# PPP2R1A – Serine/threonine-protein phosphatase 2A 65 kDa regulatory subunit A alpha isoform, Sus scrofa

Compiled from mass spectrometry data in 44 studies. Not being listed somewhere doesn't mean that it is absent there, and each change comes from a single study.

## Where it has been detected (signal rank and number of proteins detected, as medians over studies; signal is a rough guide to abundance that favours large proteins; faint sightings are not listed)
- cerebral cortex | no. 140 of 4600 (1 study)
- caudate nucleus | no. 160 of 5100 (1 study)
- left ventricle | no. 260 of 5000 (1 study)
- left atrium | no. 270 of 5200 (1 study)
- small intestine submucosa | no. 140 of 1300 (1 study)
- right ventricle | no. 270 of 5000 (1 study)
- right atrium | no. 280 of 5200 (1 study)
- vocal fold | no. 160 of 1600 (1 study)
- lung lower lobe | no. 240 of 3200 (1 study)
- jejunum (Sus scrofa domesticus with Porcine epidemic diarrhea virus) | no. 160 of 1300 (1 study)
- retina | no. 110 of 630 (2 studies, 98 to 130)
- heart | no. 170 of 1400 (1 study)
- adenohypophysis | no. 240 of 2600 (1 study)
- jejunum | no. 170 of 1300 (1 study)
- lung | no. 250 of 2800 (2 studies, 140 to 360)
- pancreatic ductal organoids | no. 430 of 8300 (1 study)
- peripheral blood mononuclear cells | no. 250 of 2800 (1 study)
- endometrium | no. 340 of 5100 (1 study)
- airway leukocytes | no. 240 of 2400 (1 study)
- pituitary gland | no. 400 of 6400 (1 study)
- lung upper lobe | no. 270 of 2900 (1 study)
- heart left ventricle | no. 250 of 2400 (2 studies, 220 to 280)
- IPEC-J2 cells | no. 250 of 2000 (1 study)
- anterior pituitary cells | no. 450 of 6400 (1 study)
- stomach fundus | no. 280 of 2400 (1 study)
- ileum | no. 350 of 3300 (1 study)
- muscle satellite cells | no. 340 of 2700 (1 study)
- IPEC-J2 cells (Sus scrofa with Salmonella enterica) | no. 300 of 2100 (1 study)
- lung | no. 430 of 4200 (2 studies, 180 to 690)
- jejunum | no. 400 of 3500 (1 study)
- skeletal muscle | no. 290 of 1800 (4 studies, 260 to 360)
- skeletal muscle (thigh) | no. 290 of 1700 (1 study)
- skeletal muscle (upper arm) | no. 290 of 1600 (1 study)
- artery | no. 340 of 2100 (1 study)
- distal colon | no. 430 of 3200 (1 study)
- pancreas | no. 610 of 6500 (2 studies, 600 to 610)
- stomach pylorus | no. 420 of 3000 (1 study)
- kidney | no. 440 of 3300 (1 study)
- duodenum | no. 460 of 3500 (1 study)
- heart | no. 360 of 1700 (3 studies, 290 to 540)
- liver | no. 530 of 3700 (2 studies, 440 to 630)
- cecum | no. 520 of 3500 (1 study)
- longissimus dorsi muscle | no. 620 of 5100 (1 study)
- granulosa cells | no. 550 of 3700 (2 studies, 320 to 790)
- proximal colon | no. 540 of 3500 (1 study)
- biceps femoris muscle | no. 300 of 910 (1 study)
- triceps brachii muscle | no. 310 of 950 (1 study)
- breast | no. 540 of 2200 (1 study)
- oocytes | no. 550 of 1700 (1 study)
- sperm | no. 550 of 1500 (2 studies, 540 to 550)
- liver | no. 650 of 1500 (1 study)
- fermented sausage (Sus scrofa with Lactococcus lactis) | no. 760 of 1900 (1 study)
- sperm | no. 730 of 1700 (1 study)
- glomerulus | no. 740 of 1400 (1 study)

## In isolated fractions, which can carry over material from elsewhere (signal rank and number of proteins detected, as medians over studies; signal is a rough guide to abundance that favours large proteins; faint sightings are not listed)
- artery, decellularized extracellular matrix | no. 370 of 2400 (1 study)
- kidney, cytosol | no. 300 of 1600 (1 study)
- gastric parietal cells, tubulovesicles | no. 580 of 2400 (1 study)
- gastric parietal cells, stimulation-associated vesicles | no. 600 of 2400 (1 study)

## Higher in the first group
- DMD exon 52 deletion vs wild type, 4 months old — skeletal muscle of domestic pigs — 2.1-fold (n=4)

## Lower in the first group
- MIDY (mutant INS gene induced diabetes) vs wild type — liver of two-year-old female pigs — 2-fold (n=4)